# PF3D7_1461900 valine--tRNA ligase in Plasmodium falciparum

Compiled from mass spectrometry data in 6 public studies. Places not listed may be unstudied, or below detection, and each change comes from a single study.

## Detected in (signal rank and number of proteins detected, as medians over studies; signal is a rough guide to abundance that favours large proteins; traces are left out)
asexual blood stage (Plasmodium falciparum with Homo sapiens)	rank 440 of 5900 (1 study)
cultured cells	rank 470 of 3800 (2 studies, 420 to 520)
cultured cells (Plasmodium falciparum with Homo sapiens)	rank 560 of 2600 (1 study)
stage V gametocytes	rank 620 of 2300 (1 study)
gametocytes	rank 1400 of 4300 (1 study)

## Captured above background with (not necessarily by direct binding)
rapalog vs no rapalog (N-terminal miniTurbo), in streptavidin pull-downs from asynchronous blood-stage Plasmodium falciparum parasites with endogenously tagged AP4 mu subunit and N-terminally fused miniTurbo: 2.2x (n=2)